Caenorhabditis elegans smg-9 – Nonsense-mediated mRNA decay factor SMG9

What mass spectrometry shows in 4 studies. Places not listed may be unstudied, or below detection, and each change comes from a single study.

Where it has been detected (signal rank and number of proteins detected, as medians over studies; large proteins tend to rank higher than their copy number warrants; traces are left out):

  whole body: rank 3200 of 5800 (2 studies, 3100 to 3400)
  L4 larva: rank 3700 of 6000 (1 study)
  whole organism: rank 3600 of 5300 (1 study)
  whole animal: rank 4000 of 6000 (1 study)